== Socs1, Suppressor of cytokine signaling 1, Mus musculus [O35716] ==

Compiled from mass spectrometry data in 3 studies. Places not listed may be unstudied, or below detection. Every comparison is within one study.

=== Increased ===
- primary CD4+ T cells from mice transduced with an empty vector | CD3/CD28 activation for 24 h vs non-stimulated, empty vector | quantified only in Control 24 h (n=4)
- primary CD4+ T cells from mice transduced with an empty vector | CD3/CD28 activation for 48 h vs non-stimulated, empty vector | quantified only in Control 48 h (n=4)
- mouse CD8 T cells activated and expanded in culture for 8 days | SGC-0946 vs DMSO | 2.3-fold (n=4)
- cultured primary mouse mast cells | IL-4 vs untreated | quantified only in IL-4 (n=4)
- cultured primary mouse mast cells | IgE and IL-4 vs untreated | quantified only in IgE + IL-4 (n=4)
- cultured primary mouse mast cells | IL-4 and IL-33 vs untreated | quantified only in IL-4 + IL-33 (n=4)
- cultured primary mouse mast cells | IgE, IL-4 and IL-33 vs untreated | quantified only in IgE + IL-4 + IL-33 (n=4)